## Yeats4 YEATS domain containing 4 (Predicted), isoform CRA_b in Rattus norvegicus

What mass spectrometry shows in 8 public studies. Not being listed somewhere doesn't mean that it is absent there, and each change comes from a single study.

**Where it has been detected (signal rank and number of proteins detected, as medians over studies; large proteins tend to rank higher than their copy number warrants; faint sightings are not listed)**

- R28 cells [rank 2400 of 4200 (1 study)]
- heart primordium [rank 3300 of 7200 (1 study)]
- INS-1E cells [rank 3900 of 10000 (1 study)]
- INS-1 cells [rank 2900 of 5000 (1 study)]
- heart [rank 3800 of 6700 (1 study)]
- primitive heart tube [rank 4200 of 7100 (1 study)]
- neurointermediate lobe of pituitary [rank 4300 of 7300 (2 studies, 4200 to 4500)]

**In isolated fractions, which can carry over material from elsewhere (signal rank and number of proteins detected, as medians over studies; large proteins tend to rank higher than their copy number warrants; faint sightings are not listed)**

- INS-1E cells, membranes [rank 2200 of 9300 (1 study)]

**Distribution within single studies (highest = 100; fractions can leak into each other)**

- fractions of INS-1E cells: membranes 100, nucleus 75, whole 46, cytoplasm 14

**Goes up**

- bile acid diet (1% w/w, 10 days) vs control diet [colonic epithelial cells isolated from male Wistar Munich rats]: 1.3-fold (n=5)

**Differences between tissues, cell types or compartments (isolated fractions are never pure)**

- cytoplasm vs total lysate [Rattus norvegicus INS-1E cells]: 4.3-fold lower (n=3)
- membrane fraction vs total lysate [Rattus norvegicus INS-1E cells]: 1.8-fold higher (n=3)